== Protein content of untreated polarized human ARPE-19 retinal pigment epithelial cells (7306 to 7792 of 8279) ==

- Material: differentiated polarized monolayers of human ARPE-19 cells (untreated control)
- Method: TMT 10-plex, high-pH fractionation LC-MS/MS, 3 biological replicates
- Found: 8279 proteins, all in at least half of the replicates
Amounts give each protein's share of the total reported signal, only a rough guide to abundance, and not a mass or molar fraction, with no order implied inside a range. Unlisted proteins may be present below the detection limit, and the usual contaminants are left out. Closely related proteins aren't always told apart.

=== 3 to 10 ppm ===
- ABCD4, Lysosomal cobalamin transporter ABCD4
- ABHD5, 1-acylglycerol-3-phosphate O-acyltransferase ABHD5
- ABITRAM, Protein Abitram
- ACBD7, Acyl-CoA-binding domain-containing protein 7
- ACD, Adrenocortical dysplasia protein homolog
- ACKR3, Atypical chemokine receptor 3
- ACOX2, Peroxisomal acyl-coenzyme A oxidase 2
- ACSS3, Acyl-CoA synthetase short-chain family member 3, mitochondrial
- AFAP1L1, Actin filament-associated protein 1-like 1
- AFAP1L2, Actin filament-associated protein 1-like 2
- AGTPBP1, Cytosolic carboxypeptidase 1
- AKIP1, A-kinase-interacting protein 1
- AKR1B15, Aldo-keto reductase family 1 member B15
- ALG8, Dolichyl pyrophosphate Glc1Man9GlcNAc2 alpha-1,3-glucosyltransferase
- ALPK2, Alpha-protein kinase 2
- AMOT, Angiomotin
- AMZ2, Archaemetzincin-2
- ANKRD12, Ankyrin repeat domain-containing protein 12
- AP5S1, AP-5 complex subunit sigma-1
- APBA1, Amyloid-beta A4 precursor protein-binding family A member 1
- APOBEC3F, DNA dC->dU-editing enzyme APOBEC-3F
- ARLN, Sarcoplasmic/endoplasmic reticulum calcium ATPase regulator ARLN
- ARRDC1, Arrestin domain-containing protein 1
- ARSG, Arylsulfatase G
- ARV1, Protein ARV1
- ASB8, Ankyrin repeat and SOCS box protein 8
- ASIC1, Acid-sensing ion channel 1
- ATHL1, Acid trehalase-like protein 1
- ATP10D, Phospholipid-transporting ATPase VD
- ATP5B, ATP synthase subunit beta, mitochondrial
- AURKB, Aurora kinase B
- AXIN1, Axin-1
- B3GALNT2, UDP-GalNAc:beta-1,3-N-acetylgalactosaminyltransferase 2
- B4GALT5, Beta-1,4-galactosyltransferase 5
- B9D2, B9 domain-containing protein 2
- BAG4, BAG family molecular chaperone regulator 4
- BARD1, BRCA1-associated RING domain protein 1
- BCL7B, B-cell CLL/lymphoma 7 protein family member B
- BICRAL, BRD4-interacting chromatin-remodeling complex-associated protein-like
- BMAL1, Basic helix-loop-helix ARNT-like protein 1
- BORCS8, BLOC-1-related complex subunit 8
- BRI3, Membrane protein BRI3
- BRMS1, Breast cancer metastasis suppressor 1, isoform CRA_c
- BRSK2, Serine/threonine-protein kinase BRSK2
- BTBD10, BTB/POZ domain-containing protein 10
- C1orf52, UPF0690 protein C1orf52
- C5orf22, UPF0489 protein C5orf22
- C7orf25, UPF0415 protein C7orf25
- CACNB3, Voltage-dependent L-type calcium channel subunit beta-3
- CARD10, Caspase recruitment domain-containing protein 10
- CASP2, Caspase-2
- CASP8, Caspase-8
- CCDC117, Coiled-coil domain-containing protein 117
- CCDC61, Centrosomal protein CCDC61
- CCNA2, Cyclin-A2
- CDC26, Anaphase-promoting complex subunit CDC26
- CDS1, Phosphatidate cytidylyltransferase 1
- CEP152, Centrosomal protein of 152 kDa
- CFAP410, Cilia- and flagella-associated protein 410
- CHD5, Chromodomain-helicase-DNA-binding protein 5
- CHMP4A, Charged multivesicular body protein 4a
- CHPT1, Cholinephosphotransferase 1
- CHST11, Carbohydrate sulfotransferase 11
- CHST12, Carbohydrate sulfotransferase 12
- CINP, Cyclin-dependent kinase 2-interacting protein
- CKS2, Cyclin-dependent kinases regulatory subunit 2
- CLK2, Dual specificity protein kinase CLK2
- CLMN, Calmin
- CLOCK, Circadian locomoter output cycles protein kaput
- COMTD1, Catechol O-methyltransferase domain-containing protein 1
- CRTC1, CREB-regulated transcription coactivator 1
- CSNK1G3, Casein kinase I isoform gamma-3
- CTTNBP2, Cortactin-binding protein 2
- CTU2, Cytoplasmic tRNA 2-thiolation protein 2
- CYBA, Cytochrome b-245 light chain
- DCLK2, Serine/threonine-protein kinase DCLK2
- DCUN1D4, DCN1-like protein 4
- DDHD1, Phospholipase DDHD1
- DENND11, DENN domain-containing protein 11
- DENND3, DENN domain-containing protein 3
- DENND5A, DENN domain-containing protein 5A
- DENND6A, Protein DENND6A
- DESI1, Desumoylating isopeptidase 1
- DGKH, Diacylglycerol kinase eta
- DGKQ, Diacylglycerol kinase theta
- DLC1, Rho GTPase-activating protein 7
- DNAAF2, Protein kintoun
- DNAJB5, DnaJ homolog subfamily B member 5
- DNAJB9, DnaJ homolog subfamily B member 9
- DPY19L4, Probable C-mannosyltransferase DPY19L4
- DSEL, Dermatan-sulfate epimerase-like protein
- DTWD1, tRNA-uridine aminocarboxypropyltransferase 1
- DUS1L, tRNA-dihydrouridine(16/17) synthase [NAD(P)(+)]-like
- DXO, Decapping and exoribonuclease protein
- DYNC2LI1, Cytoplasmic dynein 2 light intermediate chain 1
- DYRK1B, Dual specificity tyrosine-phosphorylation-regulated kinase 1B
- EEF1AKMT2, EEF1A lysine methyltransferase 2
- EEPD1, Endonuclease/exonuclease/phosphatase family domain-containing protein 1
- EGR1, Early growth response protein 1
- ELP5, Elongator complex protein 5
- EPHA4, Ephrin type-A receptor 4
- ERICH1, Glutamate-rich protein 1
- ETV3, ETS translocation variant 3
- EVC, EvC complex member EVC
- FAIM, Fas apoptotic inhibitory molecule 1
- FAM118A, Protein FAM118A
- FAM169A, Soluble lamin-associated protein of 75 kDa
- FAM171B, Protein FAM171B
- FAM219A, Protein FAM219A
- FBXL12, F-box/LRR-repeat protein 12
- FBXL15, F-box/LRR-repeat protein 15
- FBXL8, F-box/LRR-repeat protein 8
- FBXO44, F-box only protein 44
- FBXO46, F-box only protein 46
- FBXO6, F-box only protein 6
- FBXW2, F-box/WD repeat-containing protein 2
- FGF1, Fibroblast growth factor 1
- FGGY, FGGY carbohydrate kinase domain-containing protein
- FIBIN, Fin bud initiation factor homolog
- GAS2L1, GAS2-like protein 1
- GASK1B, Golgi-associated kinase 1B
- GATA6, Transcription factor GATA-6
- GGNBP2, Gametogenetin-binding protein 2
- GINS2, DNA replication complex GINS protein PSF2
- GNB3, Guanine nucleotide-binding protein G(I)/G(S)/G(T) subunit beta-3
- GPN2, GPN-loop GTPase 2
- GPN3, GPN-loop GTPase 3
- GPR155, Lysosomal cholesterol signaling protein
- GSE1, Genetic suppressor element 1
- GTF2H5, General transcription factor IIH subunit 5
- GUF1, Translation factor GUF1, mitochondrial
- HAUS1, HAUS augmin-like complex subunit 1
- HIF1A, Hypoxia-inducible factor 1-alpha
- HMBOX1, Homeobox-containing protein 1
- HOMEZ, Homeobox and leucine zipper protein Homez
- HPS4, BLOC-3 complex member HPS4
- HSD17B8, (3R)-3-hydroxyacyl-CoA dehydrogenase
- HSP90AA4P, Putative heat shock protein HSP 90-alpha A4
- ICE1, Little elongation complex subunit 1
- ICE2, Little elongation complex subunit 2
- IFT52, Intraflagellar transport protein 52 homolog
- INPP4A, Inositol polyphosphate-4-phosphatase type I A
- IQSEC2, IQ motif and SEC7 domain-containing protein 2
- JOSD1, Josephin-1
- JPH1, Junctophilin-1
- KAT6B, Histone acetyltransferase KAT6B
- KDM4C, Lysine-specific demethylase 4C
- KIAA0101, HCG2039386, isoform CRA_b
- KIF3C, Kinesin-like protein KIF3C
- KLHDC2, Kelch domain-containing protein 2
- KSR1, Kinase suppressor of Ras 1
- L3MBTL2, Lethal(3)malignant brain tumor-like protein 2
- LAPTM4A, Lysosomal-associated transmembrane protein 4A
- LENG9, Leukocyte receptor cluster member 9
- LMF1, Lipase maturation factor 1
- LNX2, Ligand of Numb protein X 2
- LRP5, Low-density lipoprotein receptor-related protein 5
- LRRN4CL, LRRN4 C-terminal-like protein
- LSAMP, Limbic system-associated membrane protein
- LYPD6, Ly6/PLAUR domain-containing protein 6
- MANSC1, MANSC domain-containing protein 1
- MAP1LC3A, Microtubule-associated protein 1 light chain 3 alpha
- MAPKBP1, Mitogen-activated protein kinase-binding protein 1
- MASTL, Serine/threonine-protein kinase greatwall
- MBD4, Methyl-CpG-binding domain protein 4
- MBTD1, MBT domain-containing protein 1
- MED19, Mediator of RNA polymerase II transcription subunit 19
- MEF2A, Myocyte-specific enhancer factor 2A
- METTL17, Ribosome assembly protein METTL17, mitochondrial
- METTL7A, Methyltransferase-like protein 7A
- MEX3D, RNA-binding protein MEX3D
- MFSD5, Molybdate-anion transporter
- MFSD8, Major facilitator superfamily domain-containing protein 8
- MICA, MHC class I polypeptide-related sequence A
- MITD1, MIT domain-containing protein 1
- MKS1, Tectonic-like complex member MKS1
- MLLT3, Protein AF-9
- MN1, Transcriptional activator MN1
- MOCS1, Molybdenum cofactor biosynthesis protein 1
- MPPE1, Metallophosphoesterase 1
- MR1, Major histocompatibility complex class I-related protein 1
- MRPL33, Large ribosomal subunit protein bL33m
- MRS2, Magnesium transporter MRS2 homolog, mitochondrial
- MTHFR, Methylenetetrahydrofolate reductase (NADPH)
- MYH6, Myosin-6
- NAA40, N-alpha-acetyltransferase 40
- NAA80, N-alpha-acetyltransferase 80
- NADK, NAD kinase
- NAF1, H/ACA ribonucleoprotein complex non-core subunit NAF1
- NARF, Nuclear prelamin A recognition factor
- NAV2, Neuron navigator 2
- NBEAL2, Neurobeachin-like protein 2
- NCOA3, Nuclear receptor coactivator 3
- NDST2, Bifunctional heparan sulfate N-deacetylase/N-sulfotransferase 2
- NEK4, Serine/threonine-protein kinase Nek4
- NFATC2IP, NFATC2-interacting protein
- NFKBIA, NF-kappa-B inhibitor alpha
- NFKBIE, NF-kappa-B inhibitor epsilon
- NHEJ1, Non-homologous end-joining factor 1
- NID1, Nidogen-1
- NKX3-1, Homeobox protein Nkx-3.1
- NLGN1, Neuroligin-1
- NLGN2, Neuroligin-2
- NMNAT3, Nicotinamide/nicotinic acid mononucleotide adenylyltransferase 3
- NRXN3, Neurexin-3-beta
- OBI1, ORC ubiquitin ligase 1
- OFD1, Centriole and centriolar satellite protein OFD1
- ORAI1, Calcium release-activated calcium channel protein 1
- OSBPL7, Oxysterol-binding protein-related protein 7
- OXNAD1, Oxidoreductase NAD-binding domain-containing protein 1
- PAAT, ATPase PAAT
- PABIR2, PABIR family member 2
- PARP3, Protein mono-ADP-ribosyltransferase PARP3
- PATZ1, POZ-, AT hook-, and zinc finger-containing protein 1
- PCDHGC4, Protocadherin gamma-C4
- PCMTD2, Protein-L-isoaspartate O-methyltransferase domain-containing protein 2
- PDCL, Phosducin-like protein
- PDE8A, High affinity cAMP-specific and IBMX-insensitive 3',5'-cyclic phosphodiesterase 8A
- PEDS1, Plasmanylethanolamine desaturase 1
- PGAM2, Phosphoglycerate mutase 2
- PGAP6, Post-GPI attachment to proteins factor 6
- PHF8, Histone lysine demethylase PHF8
- PHLPP1, PH domain leucine-rich repeat-containing protein phosphatase 1
- PISD, Phosphatidylserine decarboxylase proenzyme, mitochondrial
- PITPNM2, Membrane-associated phosphatidylinositol transfer protein 2
- PKLR, Pyruvate kinase PKLR
- PLPP2, Phospholipid phosphatase 2
- POTEF, POTE ankyrin domain family member F
- PPARD, Peroxisome proliferator-activated receptor delta
- PPCDC, Phosphopantothenoylcysteine decarboxylase
- PPP3R1, Calcineurin subunit B type 1
- PRELP, Prolargin
- PRIM1, DNA primase small subunit
- PTK2B, Protein-tyrosine kinase 2-beta
- PYGM, Glycogen phosphorylase, muscle form
- RAB28, Ras-related protein Rab-28
- RAB5IF, GEL complex subunit OPTI
- RANGRF, Ran guanine nucleotide release factor
- RARA, Retinoic acid receptor alpha
- RBBP8, DNA endonuclease RBBP8
- RBM23, Probable RNA-binding protein 23
- RBM4B, RNA-binding protein 4B
- REXO1, RNA exonuclease 1 homolog
- RFX7, DNA-binding protein RFX7
- RHBDD3, Rhomboid domain-containing protein 3
- RMI1, RecQ-mediated genome instability protein 1
- RNF187, E3 ubiquitin-protein ligase RNF187
- RNPC3, RNA-binding region-containing protein 3
- RP9, Retinitis pigmentosa 9 protein
- RRAGA, Ras-related GTP-binding protein A
- RTN4R, Reticulon-4 receptor
- RTN4RL2, Reticulon-4 receptor-like 2
- RUBCN, Run domain Beclin-1-interacting and cysteine-rich domain-containing protein
- RUNDC1, RUN domain-containing protein 1
- S100A8, Protein S100-A8
- S100PBP, S100P-binding protein
- SCARF2, Scavenger receptor class F member 2
- SEL1L3, Protein sel-1 homolog 3
- SELENOK, Selenoprotein K
- SELENON, Selenoprotein N
- SESN2, Sestrin-2
- SETD6, N-lysine methyltransferase SETD6
- SFRP1, Secreted frizzled-related protein 1
- SHPRH, E3 ubiquitin-protein ligase SHPRH
- SIX4, Homeobox protein SIX4
- SLC12A6, Solute carrier family 12 member 6
- SLC20A1, Sodium-dependent phosphate transporter 1
- SLC25A16, Solute carrier family 25 member 16
- SLC25A26, Mitochondrial S-adenosylmethionine carrier protein
- SLC31A1, High affinity copper uptake protein 1
- SLC35F2, Solute carrier family 35 member F2
- SLC38A9, Neutral amino acid transporter 9
- SLC39A3, Zinc transporter ZIP3
- SLC6A15, Sodium-dependent neutral amino acid transporter B(0)AT2
- SLC9A8, Sodium/hydrogen exchanger 8
- SLCO3A1, Solute carrier organic anion transporter family member 3A1
- SLIT2, Slit homolog 2 protein
- SMYD4, Protein-lysine N-methyltransferase SMYD4
- SNRNP35, U11/U12 small nuclear ribonucleoprotein 35 kDa protein
- SPATA2L, Spermatogenesis-associated protein 2-like protein
- SPINDOC, Spindlin interactor and repressor of chromatin-binding protein
- SPOP, Speckle-type POZ protein
- SPRYD3, SPRY domain-containing protein 3
- SRPX2, Sushi repeat-containing protein SRPX2
- STK35, Serine/threonine-protein kinase 35
- STN1, CST complex subunit STN1
- TACC2, Transforming acidic coiled-coil-containing protein 2
- TAF3, Transcription initiation factor TFIID subunit 3
- TANGO2, Transport and Golgi organization protein 2 homolog
- TBC1D12, TBC1 domain family member 12
- TDG, G/T mismatch-specific thymine DNA glycosylase
- TECPR1, Tectonin beta-propeller repeat-containing protein 1
- TFAP4, Transcription factor AP-4
- TFEB, Transcription factor EB
- THAP11, THAP domain-containing protein 11
- TLNRD1, Talin rod domain-containing protein 1
- TMED7, Transmembrane emp24 domain-containing protein 7
- TMEM126B, Complex I assembly factor TMEM126B, mitochondrial
- TMEM161B, Transmembrane protein 161B
- TMEM238, Transmembrane protein 238
- TNFAIP1, BTB/POZ domain-containing adapter for CUL3-mediated RhoA degradation protein 2
- TNFRSF10A, Tumor necrosis factor receptor superfamily member 10A
- TOP3A, DNA topoisomerase 3-alpha
- TRAK2, Trafficking kinesin-binding protein 2
- TRAPPC14, Trafficking protein particle complex subunit 14
- TRIM47, E3 ubiquitin-protein ligase TRIM47
- TRPC4AP, Short transient receptor potential channel 4-associated protein
- TRPS1, Zinc finger transcription factor Trps1
- TRUB2, Pseudouridylate synthase TRUB2, mitochondrial
- TSC22D2, TSC22 domain family protein 2
- TSEN54, tRNA-splicing endonuclease subunit Sen54
- TSNARE1, t-SNARE domain containing 1
- TSR2, Pre-rRNA-processing protein TSR2 homolog
- TTC12, Tetratricopeptide repeat protein 12
- TXNL4B, Thioredoxin-like protein 4B
- TYW5, tRNA wybutosine-synthesizing protein 5
- UCK1, Uridine-cytidine kinase 1
- ULK3, Serine/threonine-protein kinase ULK3
- WASH6P, WAS protein family homolog 6
- WDR62, WD repeat-containing protein 62
- WHAMM, WASP homolog-associated protein with actin, membranes and microtubules
- WHR1, Winged helix repair factor 1
- WIPI1, WD repeat domain phosphoinositide-interacting protein 1
- WRAP73, WD repeat-containing protein WRAP73
- YAF2, YY1-associated factor 2
- YIPF1, Protein YIPF1
- YJU2B, Probable splicing factor YJU2B
- YOD1, Ubiquitin thioesterase OTU1
- ZBED1, E3 SUMO-protein ligase ZBED1
- ZBED5, Zinc finger BED domain-containing protein 5
- ZBTB3, Zinc finger and BTB domain-containing protein 3
- ZBTB33, Transcriptional regulator Kaiso
- ZBTB41, Zinc finger and BTB domain-containing protein 41
- ZBTB7B, Zinc finger and BTB domain-containing protein 7B
- ZDHHC4, Palmitoyltransferase ZDHHC4
- ZFAND3, AN1-type zinc finger protein 3
- ZFHX4, Zinc finger homeobox protein 4
- ZFP90, Zinc finger protein 90 homolog
- ZFY, Zinc finger Y-chromosomal protein
- ZKSCAN4, Zinc finger protein with KRAB and SCAN domains 4
- ZMIZ2, Zinc finger MIZ domain-containing protein 2
- ZNF106, Zinc finger protein 106
- ZNF146, Zinc finger protein OZF
- ZNF189, Zinc finger protein 189
- ZNF407, Zinc finger protein 407
- ZNF445, Zinc finger protein 445
- ZNF446, Zinc finger protein 446
- ZNF511, Zinc finger protein 511
- ZNF618, Zinc finger protein 618
- ZNF628, Zinc finger protein 628
- ZNF639, Zinc finger protein 639
- ZNF654, Zinc finger protein 654
- ZNF672, Zinc finger protein 672
- ZNF691, Zinc finger protein 691
- ZNF770, Zinc finger protein 770
- ZNF773, Zinc finger protein 773
- ZNF865, Zinc finger protein 865
- ZNF93, Zinc finger protein 93
- ZNHIT1, Zinc finger HIT domain-containing protein 1
- ZNHIT2, Zinc finger HIT domain-containing protein 2

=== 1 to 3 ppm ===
- ACTN2, Alpha-actinin-2
- ADGRG6, Adhesion G-protein coupled receptor G6
- AMACR, Alpha-methylacyl-CoA racemase
- ANAPC16, Anaphase-promoting complex subunit 16
- APC, Adenomatous polyposis coli protein
- APCDD1L, Protein APCDD1-like
- APLF, Aprataxin and PNK-like factor
- ATP6V1G2, V-type proton ATPase subunit G 2
- BBS1, BBSome complex member BBS1
- BEND3, BEN domain-containing protein 3
- C1orf21, Uncharacterized protein C1orf21
- C8orf58, Uncharacterized protein C8orf58
- CAPG, Macrophage-capping protein
- CBX2, Chromobox protein homolog 2
- CCNL2, Cyclin-L2
- CD180, CD180 antigen
- CDCA7L, Cell division cycle-associated 7-like protein
- CENPN, Centromere protein N
- CHCHD7, Coiled-coil-helix-coiled-coil-helix domain-containing protein 7
- CHI3L1, Chitinase-3-like protein 1
- CKMT2, Creatine kinase S-type, mitochondrial
- CLSTN3, Calsyntenin-3
- CMTM7, CKLF-like MARVEL transmembrane domain-containing protein 7
- CYSRT1, Cysteine-rich tail protein 1
- DHX58, ATP-dependent RNA helicase DHX58
- ECT2, Protein ECT2
- EEF1A2, Elongation factor 1-alpha 2
- ELOF1, Transcription elongation factor 1 homolog
- ENKD1, Enkurin domain-containing protein 1
- ENTR1, Endosome-associated-trafficking regulator 1
- FAM111B, Serine protease FAM111B
- FASTKD1, FAST kinase domain-containing protein 1, mitochondrial
- FBXL3, F-box/LRR-repeat protein 3
- FSTL3, Follistatin-related protein 3
- GBA2, Non-lysosomal glucosylceramidase
- GBP2, Guanylate-binding protein 2
- GDPGP1, GDP-D-glucose phosphorylase 1
- GFOD1, Glucose-fructose oxidoreductase domain-containing protein 1
- GK, Glycerol kinase
- GLIS3, Zinc finger protein GLIS3
- GMIP, GEM-interacting protein
- H1-3, Histone H1.3
- HEXD, Hexosaminidase D
- HOMER2, Homer protein homolog 2
- HPD, 4-hydroxyphenylpyruvate dioxygenase
- ISG15, Ubiquitin-like protein ISG15
- JADE3, Protein Jade-3
- LHFPL2, LHFPL tetraspan subfamily member 2 protein
- LOC102723830, Protein LOC102723830
- LRIG2, Leucine-rich repeats and immunoglobulin-like domains protein 2
- LRRC15, Leucine-rich repeat-containing protein 15
- LZTS1, Leucine zipper putative tumor suppressor 1
- MAGOH, Protein mago nashi homolog
- METTL15, 12S rRNA N(4)-cytidine methyltransferase METTL15
- MFAP2, Microfibrillar-associated protein 2
- MID2, Probable E3 ubiquitin-protein ligase MID2
- MKNK1, MAP kinase-interacting serine/threonine-protein kinase 1
- MPO, Myeloperoxidase
- MRNIP, MRN complex-interacting protein
- MTERF4, Transcription termination factor 4, mitochondrial
- MTFR1, Mitochondrial fission regulator 1
- MTRF1L, Peptide chain release factor 1-like, mitochondrial
- MUS81, Structure-specific endonuclease subunit MUS81
- NIPA1, Magnesium transporter NIPA1
- NKIRAS1, NF-kappa-B inhibitor-interacting Ras-like protein 1
- NLGN4Y, Neuroligin 4, Y-linked, isoform CRA_c
- NME6, Nucleoside diphosphate kinase 6
- NOL4L, Nucleolar protein 4-like
- NR1H2, Oxysterols receptor LXR-beta
- NUS1, Dehydrodolichyl diphosphate synthase complex subunit NUS1
- OLFML2A, Olfactomedin-like protein 2A
- ORC1, Origin recognition complex subunit 1
- PACC1, Proton-activated chloride channel
- PANK3, Pantothenate kinase 3
- PBX2, Pre-B-cell leukemia transcription factor 2
- PCGF5, Polycomb group RING finger protein 5
- PDCD2L, Programmed cell death protein 2-like
- PHTF1, Protein PHTF1
- PID1, PTB-containing, cubilin and LRP1-interacting protein
- POLL, DNA polymerase lambda
- POTEKP, Putative beta-actin-like protein 3
- PPP2R2D, Serine/threonine-protein phosphatase 2A 55 kDa regulatory subunit B delta isoform
- PUSL1, tRNA pseudouridine synthase-like 1
- REV3L, DNA polymerase zeta catalytic subunit
- RFX3, Transcription factor RFX3
- RLIM, E3 ubiquitin-protein ligase RLIM
- RNF34, E3 ubiquitin-protein ligase RNF34
- RPGRIP1L, Protein fantom
- RPUSD4, Pseudouridylate synthase RPUSD4, mitochondrial
- SAC3D1, SAC3 domain-containing protein 1
- SDHD, Succinate dehydrogenase [ubiquinone] cytochrome b small subunit, mitochondrial
- SHKBP1, SH3KBP1-binding protein 1
- SHROOM1, Protein Shroom1
- SLC35B3, Adenosine 3'-phospho 5'-phosphosulfate transporter 2
- SNAPC1, snRNA-activating protein complex subunit 1
- SNX16, Sorting nexin-16
- SP4, Transcription factor Sp4
- SPAG5, Sperm-associated antigen 5
- SPC25, Kinetochore protein Spc25
- SPHK2, Sphingosine kinase 2
- TBL1X, F-box-like/WD repeat-containing protein TBL1X
- TERF1, Telomeric repeat-binding factor 1
- TFPT, TCF3 fusion partner
- TMEM184C, Transmembrane protein 184C
- TNFRSF14, Tumor necrosis factor receptor superfamily member 14
- TNFRSF19, Tumor necrosis factor receptor superfamily member 19
- TONSL, Tonsoku-like protein
- TPST1, Protein-tyrosine sulfotransferase 1
- TRAF4, TNF receptor-associated factor 4
- TRAFD1, TRAF-type zinc finger domain-containing protein 1
- TRIM36, E3 ubiquitin-protein ligase TRIM36
- TUBAL3, Tubulin alpha chain-like 3
- TYSND1, Peroxisomal leader peptide-processing protease
- UBA52, Ubiquitin-ribosomal protein eL40 fusion protein
- WDR83, WD repeat domain-containing protein 83
- WHRN, Whirlin
- WNK3, Serine/threonine-protein kinase WNK3
- WTIP, Wilms tumor protein 1-interacting protein
- YIPF2, Protein YIPF2
- ZBTB43, Zinc finger and BTB domain-containing protein 43
- ZBTB44, Zinc finger and BTB domain-containing protein 44
- ZBTB45, Zinc finger and BTB domain-containing protein 45
- ZDBF2, DBF4-type zinc finger-containing protein 2
- ZFAND2B, AN1-type zinc finger protein 2B
- ZNF324, Zinc finger protein 324A
- ZNF362, Zinc finger protein 362
- ZNF395, Zinc finger protein 395